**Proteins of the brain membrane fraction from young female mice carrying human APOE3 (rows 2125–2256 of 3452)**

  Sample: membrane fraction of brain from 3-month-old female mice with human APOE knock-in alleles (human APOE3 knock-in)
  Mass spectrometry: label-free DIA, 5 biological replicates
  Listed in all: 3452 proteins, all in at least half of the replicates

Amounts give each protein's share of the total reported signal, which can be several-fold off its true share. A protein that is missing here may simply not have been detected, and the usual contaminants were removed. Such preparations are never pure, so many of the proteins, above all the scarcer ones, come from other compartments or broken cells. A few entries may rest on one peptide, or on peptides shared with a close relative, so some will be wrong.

2125. Glutamate receptor 4 (Gria4) [Q9Z2W8] [44 ppm, annotated in: cell membrane and postsynaptic cell membrane]
2126. Acetylcholinesterase (Ache) [P21836] [44 ppm, annotated in: synapse and secreted]
2127. Histone-lysine N-methyltransferase SETD7 (Setd7) [Q8VHL1] [44 ppm, annotated in: nucleus and chromosome]
2128. Protein furry homolog (Fry) [E9Q8I9] [44 ppm, annotated in: cytoplasm and cytoskeleton]
2129. Late secretory pathway protein AVL9 homolog (Avl9) [Q80U56] [44 ppm, found in 3 of 5, annotated in: recycling endosome and membrane]
2130. G-protein-signaling modulator 1 (Gpsm1) [Q6IR34] [44 ppm, found in 3 of 5, annotated in: cytoplasm and cytosol]
2131. Dynactin subunit 3 (Dctn3) [Q9Z0Y1] [44 ppm, found in 3 of 5, annotated in: cytoplasm and cytoskeleton]
2132. Long-chain fatty acid transport protein 1 (Slc27a1) [Q60714] [44 ppm, annotated in: cell membrane and mitochondrion]
2133. C-Jun-amino-terminal kinase-interacting protein 3 (Mapk8ip3) [Q9ESN9] [44 ppm, annotated in: cytoplasm and Golgi]
2134. Serine/threonine-protein kinase MRCK beta (Cdc42bpb) [Q7TT50] [44 ppm, annotated in: cytoplasm and cell membrane]
2135. RNA-binding protein 25 (Rbm25) [B2RY56] [44 ppm, annotated in: nucleus and cytoplasm]
2136. Thioredoxin reductase 1, cytoplasmic (Txnrd1) [Q9JMH6] [44 ppm, annotated in: cytoplasm]
2137. Mitochondrial import receptor subunit TOM40B (Tomm40l) [Q9CZR3] [43 ppm, found in 3 of 5, annotated in: mitochondrion]
2138. Fibroblast growth factor 1 (Fgf1) [P61148] [43 ppm, annotated in: secreted and cytoplasm]
2139. NAD kinase 2, mitochondrial (Nadk2) [Q8C5H8] [43 ppm, annotated in: mitochondrion]
2140. Regulator of G-protein signaling 8 (Rgs8) [Q8BXT1] [43 ppm, annotated in: cell membrane and membrane]
2141. Zinc finger C2HC domain-containing protein 1A (Zc2hc1a) [Q8BJH1] [43 ppm]
2142. Dedicator of cytokinesis protein 10 (Dock10) [Q8BZN6] [43 ppm, annotated in: nucleus and cytoplasm]
2143. WD repeat domain phosphoinositide-interacting protein 2 (Wipi2) [Q80W47] [43 ppm, annotated in: preautophagosomal structure membrane]
2144. Signal transducing adapter molecule 1 (Stam) [P70297] [43 ppm, annotated in: cytoplasm and early endosome membrane]
2145. Elongin-B (Elob) [P62869] [43 ppm, found in 3 of 5, annotated in: nucleus]
2146. Glutaryl-CoA dehydrogenase, mitochondrial (Gcdh) [Q60759] [43 ppm, annotated in: mitochondrion]
2147. Ferritin light chain 1 (Ftl1) [P29391] [43 ppm, annotated in: cytoplasm and cytoplasmic vesicle]
2148. Large ribosomal subunit protein uL4m (Mrpl4) [Q9DCU6] [43 ppm, annotated in: mitochondrion]
2149. Clathrin interactor 1 (Clint1) [Q99KN9] [43 ppm, annotated in: cytoplasm and perinuclear region]
2150. Glucose-6-phosphate 1-dehydrogenase X (G6pdx) [Q00612] [43 ppm, annotated in: cytoplasm and cytosol]
2151. Voltage-dependent calcium channel gamma-8 subunit (Cacng8) [Q8VHW2] [43 ppm, annotated in: cell membrane and postsynaptic density membrane]
2152. Eukaryotic translation initiation factor 2 subunit 3, X-linked (Eif2s3x) [Q9Z0N1] [43 ppm, annotated in: cytoplasm and cytosol]
2153. Synaptosomal-associated protein 29 (Snap29) [Q9ERB0] [43 ppm, annotated in: cytoplasm and Golgi]
2154. Vascular cell adhesion protein 1 (Vcam1) [P29533] [43 ppm, annotated in: cell membrane and secreted]
2155. Golgi-resident adenosine 3',5'-bisphosphate 3'-phosphatase (Bpnt2) [Q80V26] [43 ppm, annotated in: Golgi]
2156. Putative lipid scramblase CLPTM1 (Clptm1) [Q8VBZ3] [43 ppm, annotated in: membrane]
2157. SWI/SNF complex subunit SMARCC2 (Smarcc2) [Q6PDG5] [43 ppm, annotated in: nucleus]
2158. Contactin-4 (Cntn4) [Q69Z26] [43 ppm, annotated in: cell membrane and secreted]
2159. BUB3-interacting and GLEBS motif-containing protein ZNF207 (Znf207) [Q9JMD0] [43 ppm, annotated in: nucleus and chromosome]
2160. Neuroligin 4-like (Nlgn4l) [B0F2B4] [43 ppm, annotated in: cell membrane and postsynaptic cell membrane]
2161. Kinesin-1 heavy chain (Kif5b) [Q61768] [43 ppm, annotated in: cytoplasm and cytoskeleton]
2162. Vitamin K epoxide reductase complex subunit 1-like protein 1 (Vkorc1l1) [Q6TEK5] [42 ppm, annotated in: endoplasmic reticulum]
2163. IgLON family member 5 (Iglon5) [Q8HW98] [42 ppm, annotated in: secreted]
2164. Maleylacetoacetate isomerase (Gstz1) [Q9WVL0] [42 ppm, annotated in: cytoplasm]
2165. Rootletin (Crocc) [Q8CJ40] [42 ppm, found in 3 of 5, annotated in: cytoplasm and cytoskeleton]
2166. Dedicator of cytokinesis protein 3 (Dock3) [Q8CIQ7] [42 ppm, annotated in: cytoplasm]
2167. Small ribosomal subunit protein uS17 (Rps11) [P62281] [42 ppm, found in 3 of 5, annotated in: cytoplasm and nucleus]
2168. Eukaryotic translation initiation factor 3 subunit C (Eif3c) [Q8R1B4] [42 ppm, annotated in: cytoplasm]
2169. Extended synaptotagmin-2 (Esyt2) [Q3TZZ7] [42 ppm, annotated in: cell membrane and endoplasmic reticulum]
2170. Isochorismatase domain-containing protein 2A (Isoc2a) [P85094] [42 ppm, annotated in: cytoplasm and nucleus]
2171. Membrane-associated guanylate kinase, WW and PDZ domain-containing protein 2 (Magi2) [Q9WVQ1] [42 ppm, annotated in: cytoplasm and late endosome]
2172. Proteasome subunit alpha type-3 (Psma3) [O70435] [42 ppm, annotated in: cytoplasm and nucleus]
2173. TP53-binding protein 1 (Tp53bp1) [P70399] [42 ppm, annotated in: nucleus and chromosome]
2174. E3 ubiquitin-protein ligase UBR4 (Ubr4) [A2AN08] [42 ppm, annotated in: cytoplasm and cytoskeleton]
2175. Homer protein homolog 2 (Homer2) [Q9QWW1] [42 ppm, annotated in: cytoplasm and cell membrane]
2176. Ubiquinone biosynthesis monooxygenase COQ6, mitochondrial (Coq6) [Q8R1S0] [42 ppm, found in 3 of 5, annotated in: mitochondrion and Golgi]
2177. Phenylalanine--tRNA ligase alpha subunit (Farsa) [Q8C0C7] [42 ppm, annotated in: cytoplasm]
2178. A-kinase anchor protein 12 (Akap12) [Q9WTQ5] [42 ppm, annotated in: cytoplasm and cytoskeleton]
2179. Transient receptor potential cation channel subfamily V member 2 (Trpv2) [Q9WTR1] [42 ppm, annotated in: cell membrane and cytoplasm]
2180. Tripeptidyl-peptidase 2 (Tpp2) [Q64514] [41 ppm, annotated in: cytoplasm and nucleus]
2181. GMP synthase [glutamine-hydrolyzing] (Gmps) [Q3THK7] [41 ppm, found in 3 of 5, annotated in: cytoplasm and cytosol]
2182. CDC42 small effector protein 2 (Cdc42se2) [Q8BGH7] [41 ppm, annotated in: cytoplasm and cytoskeleton]
2183. Importin subunit alpha-4 (Kpna3) [O35344] [41 ppm, annotated in: cytoplasm and nucleus]
2184. ERO1-like protein alpha (Ero1a) [Q8R180] [41 ppm, annotated in: endoplasmic reticulum and Golgi]
2185. Armadillo repeat-containing protein 6 (Armc6) [Q8BNU0] [41 ppm]
2186. Vacuolar protein sorting-associated protein 11 homolog (Vps11) [Q91W86] [41 ppm, annotated in: late endosome membrane and lysosome]
2187. Glutathione S-transferase omega-1 (Gsto1) [O09131] [41 ppm, found in 3 of 5, annotated in: cytoplasm and cytosol]
2188. Phospholipase ABHD3 (Abhd3) [Q91ZH7] [41 ppm, found in 3 of 5, annotated in: membrane]
2189. Serine/threonine-protein kinase SIK3 (Sik3) [Q6P4S6] [41 ppm, annotated in: cytoplasm]
2190. Eukaryotic translation initiation factor 2 subunit 2 (Eif2s2) [Q99L45] [40 ppm, found in 3 of 5, annotated in: cytoplasm and cytosol]
2191. Cleavage and polyadenylation specificity factor subunit 6 (Cpsf6) [Q6NVF9] [40 ppm, annotated in: nucleus and nucleoplasm]
2192. Synaptic vesicle 2-related protein (Svop) [Q8BFT9] [40 ppm, annotated in: cytoplasmic vesicle and secretory vesicle]
2193. Ubiquitin carboxyl-terminal hydrolase isozyme L3 (Uchl3) [Q9JKB1] [40 ppm, annotated in: cytoplasm]
2194. Mitochondrial import receptor subunit TOM20 homolog (Tomm20) [Q9DCC8] [40 ppm, annotated in: mitochondrion]
2195. Solute carrier family 25 member 36 (Slc25a36) [Q922G0] [40 ppm, found in 3 of 5, annotated in: mitochondrion]
2196. Caveolin-1 (Cav1) [P49817] [40 ppm, annotated in: Golgi and cell membrane]
2197. Unconventional myosin-Ib (Myo1b) [P46735] [40 ppm]
2198. Neogenin (Neo1) [P97798] [40 ppm, annotated in: cell membrane]
2199. ER membrane protein complex subunit 4 (Emc4) [Q9CZX9] [40 ppm, annotated in: endoplasmic reticulum]
2200. Tyrosine-protein kinase Fyn (Fyn) [P39688] [40 ppm, annotated in: cytoplasm and nucleus]
2201. Cleavage and polyadenylation specificity factor subunit 7 (Cpsf7) [Q8BTV2] [40 ppm, annotated in: nucleus and cytoplasm]
2202. Serine/threonine-protein kinase MRCK alpha (Cdc42bpa) [Q3UU96] [40 ppm, annotated in: cytoplasm and cell projection]
2203. Synaptophysin-like protein 1 (Sypl1) [O09117] [40 ppm, found in 3 of 5, annotated in: cytoplasmic vesicle membrane and melanosome]
2204. Serine/threonine-protein kinase 24 (Stk24) [Q99KH8] [40 ppm, annotated in: cytoplasm and nucleus]
2205. Small G protein signaling modulator 1 (Sgsm1) [Q8BPQ7] [40 ppm, annotated in: Golgi and cytoplasm]
2206. Proline-rich protein 7 (Prr7) [Q3V0I2] [40 ppm, found in 3 of 5, annotated in: cell membrane and postsynaptic cell membrane]
2207. Muscarinic acetylcholine receptor M4 (Chrm4) [P32211] [40 ppm, annotated in: cell membrane and postsynaptic cell membrane]
2208. Rho GTPase-activating protein 21 (Arhgap21) [Q6DFV3] [40 ppm, annotated in: Golgi and cell junction]
2209. Methionine adenosyltransferase 2 subunit beta (Mat2b) [Q99LB6] [40 ppm, found in 3 of 5]
2210. Cold shock domain-containing protein E1 (Csde1) [Q91W50] [40 ppm, annotated in: cytoplasm and stress granule]
2211. Protein Hook homolog 3 (Hook3) [Q8BUK6] [40 ppm, annotated in: cytoplasm and cytoskeleton]
2212. Laminin subunit alpha-5 (Lama5) [Q61001] [40 ppm, annotated in: secreted and extracellular space]
2213. Disco-interacting protein 2 homolog A (Dip2a) [Q8BWT5] [40 ppm, annotated in: cell membrane and mitochondrion]
2214. Calumenin (Calu) [O35887] [40 ppm, annotated in: endoplasmic reticulum and Golgi]
2215. Endophilin-A3 (Sh3gl3) [Q62421] [40 ppm, found in 4 of 5, annotated in: cytoplasm and early endosome membrane]
2216. Copine-2 (Cpne2) [P59108] [40 ppm, annotated in: cytoplasm and nucleus]
2217. Bcl-2-associated transcription factor 1 (Bclaf1) [Q8K019] [40 ppm, annotated in: cytoplasm and nucleus]
2218. 26S proteasome non-ATPase regulatory subunit 5 (Psmd5) [Q8BJY1] [40 ppm]
2219. Integral membrane protein 2B (Itm2b) [O89051] [39 ppm, annotated in: Golgi and cell membrane]
2220. Serine/threonine-protein kinase mTOR (Mtor) [Q9JLN9] [39 ppm, annotated in: lysosome and endoplasmic reticulum]
2221. Ras-related protein Rab-33B (Rab33b) [O35963] [39 ppm, found in 3 of 5, annotated in: Golgi and preautophagosomal structure membrane]
2222. Ras-specific guanine nucleotide-releasing factor 2 (Rasgrf2) [P70392] [39 ppm, annotated in: cytoplasm and cell membrane]
2223. Arfaptin-2 (Arfip2) [Q8K221] [39 ppm, annotated in: Golgi]
2224. Inner nuclear membrane protein Man1 (Lemd3) [Q9WU40] [39 ppm, annotated in: nucleus]
2225. Acyl-protein thioesterase 1 (Lypla1) [P97823] [39 ppm, found in 3 of 5, annotated in: cytoplasm and cell membrane]
2226. Reticulophagy regulator 3 (Retreg3) [Q9CQV4] [39 ppm, annotated in: endoplasmic reticulum]
2227. Potassium/sodium hyperpolarization-activated cyclic nucleotide-gated channel 4 (Hcn4) [O70507] [39 ppm, found in 3 of 5, annotated in: cell membrane]
2228. Mitochondrial Rho GTPase 2 (Rhot2) [Q8JZN7] [39 ppm, annotated in: mitochondrion]
2229. Ubiquitin recognition factor in ER-associated degradation protein 1 (Ufd1) [P70362] [39 ppm, found in 3 of 5, annotated in: nucleus and cytoplasm]
2230. EH domain-containing protein 4 (Ehd4) [Q9EQP2] [39 ppm, annotated in: early endosome membrane and recycling endosome membrane]
2231. Guanine nucleotide-binding protein G(I)/G(S)/G(O) subunit gamma-7 (Gng7) [Q61016] [39 ppm, found in 3 of 5, annotated in: cell membrane]
2232. Ras-related protein Rab-24 (Rab24) [P35290] [39 ppm, annotated in: cytoplasm and cytosol]
2233. Fatty acid-binding protein, brain (Fabp7) [P51880] [39 ppm, annotated in: cytoplasm]
2234. Transcription factor BTF3 homolog 4 (Btf3l4) [Q9CQH7] [39 ppm]
2235. Phosphatidylglycerophosphatase and protein-tyrosine phosphatase 1 (Ptpmt1) [Q66GT5] [39 ppm, annotated in: mitochondrion]
2236. NAD(+) hydrolase SARM1 (Sarm1) [Q6PDS3] [39 ppm, annotated in: cytoplasm and cell projection]
2237. RNA-binding protein Musashi homolog 2 (Msi2) [Q920Q6] [39 ppm, annotated in: cytoplasm]
2238. ATP-binding cassette sub-family E member 1 (Abce1) [P61222] [39 ppm, annotated in: cytoplasm and mitochondrion]
2239. Annexin A4 (Anxa4) [P97429] [39 ppm, annotated in: zymogen granule membrane]
2240. Vesicle-associated membrane protein 7 (Vamp7) [P70280] [39 ppm, found in 3 of 5, annotated in: cytoplasmic vesicle and secretory vesicle membrane]
2241. Target of Myb1 membrane trafficking protein (Tom1) [O88746] [39 ppm, annotated in: cytoplasm and endosome membrane]
2242. Protein canopy homolog 2 (Cnpy2) [Q9QXT0] [39 ppm, annotated in: endoplasmic reticulum]
2243. Peptidyl-prolyl cis-trans isomerase-like 1 (Ppil1) [Q9D0W5] [39 ppm, annotated in: nucleus]
2244. Protein TANC1 (Tanc1) [Q0VGY8] [39 ppm, found in 3 of 5, annotated in: postsynaptic density]
2245. FACT complex subunit SSRP1 (Ssrp1) [Q08943] [38 ppm, annotated in: nucleus and chromosome]
2246. Fibronectin type III and SPRY domain-containing protein 1 (Fsd1) [Q7TPM6] [38 ppm, found in 3 of 5, annotated in: cytoplasm and cytoskeleton]
2247. S-adenosylmethionine synthase isoform type-2 (Mat2a) [Q3THS6] [38 ppm]
2248. Acyl-CoA:lysophosphatidylglycerol acyltransferase 1 (Lpgat1) [Q91YX5] [38 ppm, annotated in: endoplasmic reticulum]
2249. Anion exchange protein 3 (Slc4a3) [P16283] [38 ppm, annotated in: cell membrane]
2250. SWI/SNF-related matrix-associated actin-dependent regulator of chromatin subfamily D member 1 (Smarcd1) [Q61466] [38 ppm, found in 3 of 5, annotated in: nucleus]
2251. Diacylglycerol kinase eta (Dgkh) [D3YXJ0] [38 ppm, found in 4 of 5, annotated in: cytoplasm and cell membrane]
2252. Disheveled-associated activator of morphogenesis 1 (Daam1) [Q8BPM0] [38 ppm, annotated in: cytoplasm and cytoskeleton]
2253. Short-chain specific acyl-CoA dehydrogenase, mitochondrial (Acads) [Q07417] [38 ppm, annotated in: mitochondrion]
2254. 26S proteasome non-ATPase regulatory subunit 2 (Psmd2) [Q8VDM4] [38 ppm]
2255. 26S proteasome non-ATPase regulatory subunit 12 (Psmd12) [Q9D8W5] [38 ppm]
2256. Neuroligin-1 (Nlgn1) [Q99K10] [38 ppm, annotated in: cell membrane and postsynaptic density]